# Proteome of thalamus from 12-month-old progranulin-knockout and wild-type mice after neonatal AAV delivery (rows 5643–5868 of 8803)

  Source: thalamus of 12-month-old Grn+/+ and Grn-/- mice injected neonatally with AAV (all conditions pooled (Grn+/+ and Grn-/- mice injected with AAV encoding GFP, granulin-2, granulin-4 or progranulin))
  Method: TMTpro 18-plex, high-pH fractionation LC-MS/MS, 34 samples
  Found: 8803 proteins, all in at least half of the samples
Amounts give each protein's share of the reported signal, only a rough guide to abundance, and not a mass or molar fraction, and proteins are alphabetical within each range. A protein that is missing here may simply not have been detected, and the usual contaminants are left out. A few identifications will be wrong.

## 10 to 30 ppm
  Abca8b ABC-type organic anion transporter ABCA8B
  Ada Adenosine deaminase
  Adam9 Disintegrin and metalloproteinase domain-containing protein 9
  Aldh3a1 Aldehyde dehydrogenase, dimeric NADP-preferring
  Apoc1 Apolipoprotein C-I
  Arhgap17 Rho GTPase-activating protein 17
  Arhgef10l Rho guanine nucleotide exchange factor 10-like protein
  Atp6v0a2 V-type proton ATPase 116 kDa subunit a 2
  Aven Aven protein
  Baalc Brain and acute leukemia cytoplasmic protein
  Bbox1 Gamma-butyrobetaine dioxygenase
  Bbs4 BBSome complex member BBS4
  Bche Cholinesterase
  Bod1 2310022M17Rik protein
  Bptf Bromodomain PHD finger transcription factor
  Brinp3 BMP/retinoic acid-inducible neural-specific protein 3
  Brpf1 Bromodomain and PHD finger containing, 1
  Bzw2 eIF5-mimic protein 1
  C1qtnf5 Complement C1q tumor necrosis factor-related protein 5
  Cartpt Uncharacterized protein
  Casd1 N-acetylneuraminate (7)9-O-acetyltransferase
  Cavin3 Caveolae-associated protein 3
  Ccdc12 Coiled-coil domain-containing protein 12
  Ccdc97 Coiled-coil domain-containing protein 97
  Cdh5 Cadherin-5
  Cdh7 Cadherin-7
  Cdk9 Cyclin-dependent kinase 9
  Cdkn2aip CDKN2A-interacting protein
  Cep135 Centrosomal protein of 135 kDa
  Cep41 Centrosomal protein of 41 kDa
  Cept1 Choline/ethanolaminephosphotransferase 1
  Cggbp1 CGG triplet repeat-binding protein 1
  Chek1 Serine/threonine-protein kinase Chk1
  Chrm2 Muscarinic acetylcholine receptor M2
  Cnnm4 Metal transporter CNNM4
  Col18a1 Collagen alpha-1(XVIII) chain
  Crnkl1 Crooked neck-like protein 1
  Ctc1 CST complex subunit CTC1
  Ctsh Pro-cathepsin H
  Cybc1 Cytochrome b-245 chaperone 1
  Dab1 Disabled homolog 1
  Ddx18 ATP-dependent RNA helicase DDX18
  Ddx20 DEAD-box corepressor DP103 alpha
  Dgkd Diacylglycerol kinase delta
  Dhfr Dihydrofolate reductase
  Dhps Deoxyhypusine synthase
  Dido1 Death-inducer obliterator 1
  Dnajc30 Dnajc30 protein
  Dr1 Protein Dr1
  Dynlt3 Dynein light chain Tctex-type 3
  Ei24 Etoposide-induced protein 2.4
  Eif2d Eukaryotic translation initiation factor 2D
  Elfn1 Protein ELFN1
  Elovl5 Elongation of very long chain fatty acids protein
  Ergic2 Endoplasmic reticulum-Golgi intermediate compartment protein 2
  Exosc7 Exosome complex exonuclease RRP42
  Fam219a 2310028H24Rik protein
  Fbxl18 F-box domain-containing protein
  Fgfr1op2 FGFR1 oncogene partner 2 homolog
  Fmo5 Flavin-containing monooxygenase 5
  Fut8 Alpha-(1,6)-fucosyltransferase
  Gabra2 Gamma-aminobutyric acid receptor subunit alpha-2
  Gbp7 Guanylate-binding protein 7
  Gjc2 Gap junction gamma-2 protein
  Gm56451 Predicted gene, 56451
  Gng8 Guanine nucleotide-binding protein G(I)/G(S)/G(O) subunit gamma-8
  Golt1b Vesicle transport protein GOT1B
  Grin3a Glutamate receptor ionotropic, NMDA 3A
  Gtf3c4 Uncharacterized protein
  HBB1 Hemoglobin beta chain subunit
  Hk2 Hexokinase-2
  Hmgb2 High mobility group protein B2
  Hmgcs2 Hydroxymethylglutaryl-CoA synthase, mitochondrial
  Hp Haptoglobin
  Ift25 Intraflagellar transport protein 25 homolog
  Il6st Interleukin-6 receptor subunit beta
  Kank1 KN motif and ankyrin repeat domains 1
  Katna1 Katanin p60 ATPase-containing subunit A1
  Kcnh2 Kcnh2 protein
  Kcnq5 Potassium voltage-gated channel subfamily KQT member 5
  Kctd2 BTB/POZ domain-containing protein KCTD2
  Kctd3 BTB/POZ domain-containing protein KCTD3
  Kdelr1 ER lumen protein-retaining receptor 1
  Kirrel3 Kin of IRRE-like protein 3
  Kit Mast/stem cell growth factor receptor Kit
  Klhl3 Kelch-like protein 3
  Lamp5 Lysosome-associated membrane glycoprotein 5
  Las1l Ribosomal biogenesis protein LAS1L
  Lbh Protein LBH
  Lrfn4 Leucine-rich repeat and fibronectin type-III domain-containing protein 4
  Magee1 Melanoma-associated antigen E1
  Man1b1 Endoplasmic reticulum mannosyl-oligosaccharide 1,2-alpha-mannosidase
  Man2a2 Alpha-mannosidase 2x
  Map3k21 Mitogen-activated protein kinase kinase kinase 21
  Minar2 Major intrinsically disordered NOTCH2-binding receptor 1-like homolog
  mKIAA0224 MKIAA0224 protein
  Mpv17 Protein Mpv17
  Mroh1 Maestro heat-like repeat-containing protein family member 1
  Mrps33 Small ribosomal subunit protein mS33
  Mt2 Metallothionein-2
  Naaa Uncharacterized protein
  Nav3 Neuron navigator 3
  Ndufb2 NADH dehydrogenase [ubiquinone] 1 beta subcomplex subunit 2, mitochondrial
  Nek1 Nek1 protein
  Nelfb Negative elongation factor B
  Neurl4 Neurl4 protein
  Nfia Nuclear factor 1
  Nfkb1 Nuclear factor NF-kappa-B p105 subunit
  Npr2 Atrial natriuretic peptide receptor 2
  Npy Pro-neuropeptide Y
  Nup88 Nuclear pore complex protein Nup88
  Nxph1 Neurexophilin-1
  Papola Uncharacterized protein
  Parn R3H domain-containing protein
  Parvb Beta-parvin
  Pcdhgc3 Protocadherin gamma C3
  Pcnx3 Pecanex-like protein 3
  Pde6d Retinal rod rhodopsin-sensitive cGMP 3',5'-cyclic phosphodiesterase subunit delta
  Peg3 Paternally-expressed gene 3 protein
  Pelp1 Proline-, glutamic acid- and leucine-rich protein 1
  Pet100 Protein PET100 homolog, mitochondrial
  Pggt1b Geranylgeranyl transferase type-1 subunit beta
  Pgm5 Phosphoglucomutase-like protein 5
  Phax Phosphorylated adapter RNA export protein
  Pih1d1 PIH1 domain-containing protein 1
  Pkn2 Serine/threonine-protein kinase N2
  Plcd4 1-phosphatidylinositol 4,5-bisphosphate phosphodiesterase delta-4
  Plekhm2 Pleckstrin homology domain-containing family M member 2
  Plekho2 Pleckstrin homology domain-containing family O member 2
  Plpp6 Polyisoprenoid diphosphate/phosphate phosphohydrolase PLPP6
  Polr2g DNA-directed RNA polymerase II subunit RPB7
  Ppil2 RING-type E3 ubiquitin-protein ligase PPIL2
  Ppil3 Peptidyl-prolyl cis-trans isomerase-like 3
  Ppp1r10 Serine/threonine-protein phosphatase 1 regulatory subunit 10
  Ppp1r3g Protein phosphatase 1 regulatory subunit 3G
  Ppp4r2 Serine/threonine-protein phosphatase 4 regulatory subunit 2
  Prkci Protein kinase C
  Psme4 Proteasome activator complex subunit 4
  Ptpn12 Tyrosine-protein phosphatase non-receptor type 12
  Pum2 Pumilio homolog 2
  Pycr1 Pyrroline-5-carboxylate reductase 1, mitochondrial
  Q8WUR0 Protein C19orf12 homolog
  Q922M7 Ashwin
  Q9D7E4 UPF0449 protein C19orf25 homolog
  R3hcc1 R3H and coiled-coil domain-containing protein 1
  Rab28 Ras-related protein Rab-28
  Rbm42 RNA-binding protein 42
  Rcbtb1 RCC1 and BTB domain-containing protein 1
  Retreg3 Reticulophagy regulator 3
  Rmdn2 Regulator of microtubule dynamics protein 2
  Rnf150 RING finger protein 150
  Rpp30 Ribonuclease P protein subunit p30
  Rps6kb1 Ribosomal protein S6 kinase beta-1
  Saal1 Protein SAAL1
  Sbno1 Protein strawberry notch homolog 1
  Sc5d Lathosterol oxidase
  Sdf2 Stromal cell-derived factor 2
  Sema6d Semaphorin-6D
  Serinc3 Uncharacterized protein
  Sf3b5 Splicing factor 3B subunit 5
  Sgsm3 Small G protein signaling modulator 3
  Shc2 SHC-transforming protein 2
  Sidt1 SID1 transmembrane family member 1
  Slc22a4 Solute carrier family 22 member 4
  Slc25a33 Solute carrier family 25 member 33
  Slc25a35 Solute carrier family 25 member 35
  Slit2 Slit homolog 2 protein
  Slitrk2 Slitrk2 protein
  Smg8 Nonsense-mediated mRNA decay factor SMG8
  Smyd2 N-lysine methyltransferase SMYD2
  Smyd3 Uncharacterized protein
  Snupn Snurportin-1
  Snx10 PX domain-containing protein
  Soat1 Sterol O-acyltransferase 1
  Speg Striated muscle-specific serine/threonine-protein kinase
  Spg21 Maspardin
  Spred3 Sprouty-related, EVH1 domain-containing protein 3
  St8sia3 Alpha-N-acetylneuraminate alpha-2,8-sialyltransferase ST8SIA3
  Stag1 Cohesin subunit SA-1
  Steep1 STING ER exit protein
  Strip2 Striatin-interacting proteins 2
  Stx2 Syntaxin-2
  Synpr Synaptoporin
  Tab3 TGF-beta-activated kinase 1 and MAP3K7-binding protein 3
  Tatdn1 Deoxyribonuclease TATDN1
  Tceal3 Transcription elongation factor A protein-like 3
  Tgs1 Trimethylguanosine synthase
  Thsd7b Thrombospondin type-1 domain-containing protein 7B
  Timm22 Mitochondrial import inner membrane translocase subunit Tim22
  Timp3 Metalloproteinase inhibitor 3
  Tmem181b-ps Predicted gene, 547127
  Tmem230 Transmembrane protein 230
  Tmem63a Mechanosensitive cation channel TMEM63A
  Tmem87b Transmembrane protein 87B
  Tmem9 Proton-transporting V-type ATPase complex assembly regulator TMEM9
  Tmod3 Tropomodulin-3
  Tmppe Transmembrane protein with metallophosphoesterase domain
  Trim25 Trim25 protein
  Trim33 E3 ubiquitin-protein ligase TRIM33
  Trim36 E3 ubiquitin-protein ligase Trim36
  Tspan13 Tetraspanin-13
  Ttc33 Tetratricopeptide repeat protein 33
  Ttn Titin
  Tubb1 Tubulin beta-1 chain
  Ubl7 Ubiquitin-like 7 (Bone marrow stromal cell-derived)
  Ubr5 E3 ubiquitin-protein ligase UBR5
  Ucp3 Putative mitochondrial transporter UCP3
  Usf1 Upstream transcription factor 1 short form
  Usp48 Ubiquitin carboxyl-terminal hydrolase 48
  Vamp4 Vesicle-associated membrane protein 4
  Vps37b Vacuolar protein sorting-associated protein 37B
  Wdr18 Wdr18 protein
  Wdr19 WD repeat-containing protein 19
  Wdr24 GATOR2 complex protein WDR24
  Wdtc1 WD and tetratricopeptide repeats protein 1
  Wrap73 WD repeat-containing protein WRAP73
  Xk Endoplasmic reticulum membrane adapter protein XK
  Xkr7 XK-related protein 7
  Xrcc5 X-ray repair cross-complementing protein 5
  Zdhhc20 Palmitoyltransferase ZDHHC20
  Zfyve21 Zinc finger FYVE domain-containing protein 21
  Zkscan16 Zinc finger with KRAB and SCAN domains 16
  Zmat4 Zinc finger matrin-type protein 4
  Zmym4 Zinc finger MYM-type protein 4
  Znf385a Zinc finger protein 385A
  Znrf2 E3 ubiquitin-protein ligase ZNRF2